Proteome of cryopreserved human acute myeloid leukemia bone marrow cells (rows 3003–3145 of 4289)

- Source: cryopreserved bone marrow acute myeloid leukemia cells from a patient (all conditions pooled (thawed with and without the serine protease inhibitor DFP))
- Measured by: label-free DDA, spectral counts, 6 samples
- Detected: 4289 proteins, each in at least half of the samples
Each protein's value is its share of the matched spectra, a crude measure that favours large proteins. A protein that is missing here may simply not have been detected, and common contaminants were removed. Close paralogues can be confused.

Symbol	Protein id	Protein	Abundance (ppm)	Seen in
UQCR10	Q9UDW1	Cytochrome b-c1 complex subunit 9	46	6/6
VAMP3	Q15836	Vesicle-associated membrane protein 3	46	6/6
KRR1	Q13601	KRR1 small subunit processome component homolog	46	5/6
TMEM165	Q9HC07	Putative divalent cation/proton antiporter TMEM165	46	6/6
SCAF1	Q9H7N4	Splicing factor, arginine/serine-rich 19	45	6/6
SCPEP1	Q9HB40	Retinoid-inducible serine carboxypeptidase	45	3/6
LHPP	Q9H008	Phospholysine phosphohistidine inorganic pyrophosphate phosphatase	45	3/6
SCYL1	Q96KG9	N-terminal kinase-like protein	45	4/6
TRMT6	Q9UJA5	tRNA (adenine(58)-N(1))-methyltransferase non-catalytic subunit TRM6	45	5/6
PHIP	Q8WWQ0	PH-interacting protein	45	4/6
RIDA	P52758	2-iminobutanoate/2-iminopropanoate deaminase	45	4/6
SMAP2	Q8WU79	Stromal membrane-associated protein 2	45	4/6
CCDC124	Q96CT7	Coiled-coil domain-containing protein 124	45	4/6
IGBP1	P78318	Immunoglobulin-binding protein 1	45	4/6
PEPD	P12955	Xaa-Pro dipeptidase	45	4/6
MNAT1	P51948	CDK-activating kinase assembly factor MAT1	45	5/6
BRD8	Q9H0E9	Bromodomain-containing protein 8	45	5/6
GTF2B	Q00403	Transcription initiation factor IIB	45	6/6
HSDL1	Q3SXM5	Inactive hydroxysteroid dehydrogenase-like protein 1	45	5/6
EXOSC1	Q9Y3B2	Exosome complex component CSL4	45	6/6
PSMB9	P28065	Proteasome subunit beta type-9	45	3/6
SSR3	Q9UNL2	Translocon-associated protein subunit gamma	45	6/6
VPS18	Q9P253	Vacuolar protein sorting-associated protein 18 homolog	45	5/6
RAB27B	O00194	Ras-related protein Rab-27B	44	4/6
SYF2	O95926	Pre-mRNA-splicing factor SYF2	44	6/6
TLE3	Q04726	Transducin-like enhancer protein 3	44	4/6
CSTF2T	Q9H0L4	Cleavage stimulation factor subunit 2 tau variant	44	6/6
ATG3	Q9NT62	Ubiquitin-like-conjugating enzyme ATG3	44	5/6
GUK1	Q16774	Guanylate kinase	44	4/6
EPB41L2	O43491	Band 4.1-like protein 2	44	3/6
PDCL3	Q9H2J4	Phosducin-like protein 3	44	5/6
CDC27	P30260	Cell division cycle protein 27 homolog	44	6/6
EIF4EBP2	Q13542	Eukaryotic translation initiation factor 4E-binding protein 2	44	5/6
PNPO	Q9NVS9	Pyridoxine-5'-phosphate oxidase	44	5/6
RNF113A	O15541	E3 ubiquitin-protein ligase RNF113A	43	5/6
YJU2	Q9BW85	Splicing factor YJU2	43	5/6
CCDC9	Q9Y3X0	Coiled-coil domain-containing protein 9	43	4/6
RRAGC	Q9HB90	Ras-related GTP-binding protein C	43	6/6
PTPN2	P17706	Tyrosine-protein phosphatase non-receptor type 2	43	4/6
CAVIN2	O95810	Caveolae-associated protein 2	43	4/6
CEACAM8	P31997	Cell adhesion molecule CEACAM8	43	4/6
THEM6	Q8WUY1	Protein THEM6	43	4/6
PRIM2	P49643	DNA primase large subunit	43	4/6
SLC27A1	Q6PCB7	Long-chain fatty acid transport protein 1	43	4/6
ANPEP	P15144	Aminopeptidase N	43	5/6
CPNE2	Q96FN4	Copine-2	43	4/6
BRI3BP	Q8WY22	BRI3-binding protein	43	4/6
EIF2B4	Q9UI10	Translation initiation factor eIF2B subunit delta	43	3/6
MIOS	Q9NXC5	GATOR2 complex protein MIOS	42	5/6
POLR3A	O14802	DNA-directed RNA polymerase III subunit RPC1	42	4/6
GNG2	P59768	Guanine nucleotide-binding protein G(I)/G(S)/G(O) subunit gamma-2	42	4/6
SIRPA	P78324	Tyrosine-protein phosphatase non-receptor type substrate 1	42	4/6
MIPEP	Q99797	Mitochondrial intermediate peptidase	42	5/6
NDUFA2	O43678	NADH dehydrogenase [ubiquinone] 1 alpha subcomplex subunit 2	42	6/6
PC	P11498	Pyruvate carboxylase, mitochondrial	42	3/6
GFUS	Q13630	GDP-L-fucose synthase	42	4/6
CLASRP	Q8N2M8	CLK4-associating serine/arginine rich protein	42	5/6
DYNLRB1	Q9NP97	Dynein light chain roadblock-type 1	42	6/6
INTS7	Q9NVH2	Integrator complex subunit 7	42	6/6
SIRT5	Q9NXA8	NAD-dependent protein deacylase sirtuin-5, mitochondrial	42	4/6
MBD1	Q9UIS9	Methyl-CpG-binding domain protein 1	42	5/6
SPI1	P17947	Transcription factor PU.1	42	4/6
ZFP91	Q96JP5	E3 ubiquitin-protein ligase ZFP91	42	6/6
IAH1	Q2TAA2	Isoamyl acetate-hydrolyzing esterase 1 homolog	42	4/6
BST1	Q10588	ADP-ribosyl cyclase/cyclic ADP-ribose hydrolase 2	42	4/6
NDUFA11	Q86Y39	NADH dehydrogenase [ubiquinone] 1 alpha subcomplex subunit 11	42	4/6
CRELD2	Q6UXH1	Protein disulfide isomerase CRELD2	42	4/6
ACSS2	Q9NR19	Acetyl-coenzyme A synthetase, cytoplasmic	42	3/6
DHX33	Q9H6R0	ATP-dependent RNA helicase DHX33	42	6/6
ATL2	Q8NHH9	Atlastin-2	42	6/6
GUF1	Q8N442	Translation factor GUF1, mitochondrial	42	5/6
COX15	Q7KZN9	Heme A synthase COX15	41	6/6
PARS2	Q7L3T8	Probable proline--tRNA ligase, mitochondrial	41	5/6
NENF	Q9UMX5	Neudesin	41	6/6
EHHADH	Q08426	Peroxisomal bifunctional enzyme	41	5/6
PFDN4	Q9NQP4	Prefoldin subunit 4	41	6/6
REXO2	Q9Y3B8	Oligoribonuclease, mitochondrial	41	4/6
TMCO1	Q9UM00	Calcium load-activated calcium channel	41	6/6
SMIM20	Q8N5G0	Small integral membrane protein 20	41	5/6
MAPKAPK3	Q16644	MAP kinase-activated protein kinase 3	41	4/6
SRGN	P10124	Serglycin	41	4/6
NUDT3	O95989	Diphosphoinositol polyphosphate phosphohydrolase 1	41	5/6
TRAF2	Q12933	TNF receptor-associated factor 2	41	3/6
FARS2	O95363	Phenylalanine--tRNA ligase, mitochondrial	41	5/6
VPS4A	Q9UN37	Vacuolar protein sorting-associated protein 4A	41	4/6
RINT1	Q6NUQ1	RAD50-interacting protein 1	41	6/6
SERPINB10	P48595	Serpin B10	41	4/6
POTEKP	Q9BYX7	Putative beta-actin-like protein 3	41	4/6
TOMM7	Q9P0U1	Mitochondrial import receptor subunit TOM7 homolog	41	5/6
RSRC2	Q7L4I2	Arginine/serine-rich coiled-coil protein 2	41	6/6
SENP1	Q9P0U3	Sentrin-specific protease 1	41	5/6
AGTRAP	Q6RW13	Type-1 angiotensin II receptor-associated protein	41	6/6
CD81	P60033	CD81 antigen	41	6/6
PAAF1	Q9BRP4	Proteasomal ATPase-associated factor 1	41	4/6
YKT6	O15498	Synaptobrevin homolog YKT6	41	4/6
RHOT1	Q8IXI2	Mitochondrial Rho GTPase 1	41	5/6
USP3	Q9Y6I4	Ubiquitin carboxyl-terminal hydrolase 3	41	5/6
MALSU1	Q96EH3	Mitochondrial assembly of ribosomal large subunit protein 1	41	6/6
COMMD10	Q9Y6G5	COMM domain-containing protein 10	41	6/6
MRRF	Q96E11	Ribosome-recycling factor, mitochondrial	41	6/6
AP2S1	P53680	AP-2 complex subunit sigma	41	5/6
MRM1	Q6IN84	rRNA methyltransferase 1, mitochondrial	41	6/6
MAN1A1	P33908	Mannosyl-oligosaccharide 1,2-alpha-mannosidase IA	41	5/6
ARF5	P84085	ADP-ribosylation factor 5	41	5/6
NEDD4	P46934	E3 ubiquitin-protein ligase NEDD4	41	6/6
IRF2BPL	Q9H1B7	Probable E3 ubiquitin-protein ligase IRF2BPL	41	5/6
FTO	Q9C0B1	Alpha-ketoglutarate-dependent dioxygenase FTO	41	5/6
NMI	Q13287	N-myc-interactor	41	5/6
EEFSEC	P57772	Selenocysteine-specific elongation factor	41	5/6
CEBPB	P17676	CCAAT/enhancer-binding protein beta	41	4/6
A2M	P01023	Alpha-2-macroglobulin	41	5/6
TPRKB	Q9Y3C4	EKC/KEOPS complex subunit TPRKB	41	4/6
LAGE3	Q14657	EKC/KEOPS complex subunit LAGE3	41	4/6
WDR44	Q5JSH3	WD repeat-containing protein 44	41	4/6
ERLEC1	Q96DZ1	Endoplasmic reticulum lectin 1	41	4/6
POM121C	A8CG34	Nuclear envelope pore membrane protein POM 121C	41	6/6
RAB24	Q969Q5	Ras-related protein Rab-24	41	5/6
LRWD1	Q9UFC0	Leucine-rich repeat and WD repeat-containing protein 1	41	6/6
MTCH1	Q9NZJ7	Mitochondrial carrier homolog 1	40	6/6
FTH1	P02794	Ferritin heavy chain	40	6/6
KRI1	Q8N9T8	Protein KRI1 homolog	40	6/6
CASP2	P42575	Caspase-2	40	5/6
S100B	P04271	Protein S100-B	40	3/6
CASP8	Q14790	Caspase-8	40	4/6
IFT25	Q9Y547	Intraflagellar transport protein 25 homolog	40	5/6
ARMT1	Q9H993	Damage-control phosphatase ARMT1	40	4/6
CEP170	Q5SW79	Centrosomal protein of 170 kDa	40	4/6
SPR	P35270	Sepiapterin reductase	39	3/6
NUBP1	P53384	Cytosolic Fe-S cluster assembly factor NUBP1	39	5/6
ARFGEF1	Q9Y6D6	Brefeldin A-inhibited guanine nucleotide-exchange protein 1	39	4/6
COQ6	Q9Y2Z9	Ubiquinone biosynthesis monooxygenase COQ6, mitochondrial	39	3/6
EPN1	Q9Y6I3	Epsin-1	39	4/6
RETN	Q9HD89	Resistin	39	4/6
CRAT	P43155	Carnitine O-acetyltransferase	39	3/6
ORM1	P02763	Alpha-1-acid glycoprotein 1	39	3/6
ARFIP1	P53367	Arfaptin-1	39	4/6
RPF2	Q9H7B2	Ribosome production factor 2 homolog	39	3/6
SFXN2	Q96NB2	Sideroflexin-2	39	4/6
RGS10	O43665	Regulator of G-protein signaling 10	39	4/6
STAM	Q92783	Signal transducing adapter molecule 1	39	4/6
COMTD1	Q86VU5	Catechol O-methyltransferase domain-containing protein 1	39	4/6
ZNF330	Q9Y3S2	Zinc finger protein 330	39	4/6
MBD2	Q9UBB5	Methyl-CpG-binding domain protein 2	39	4/6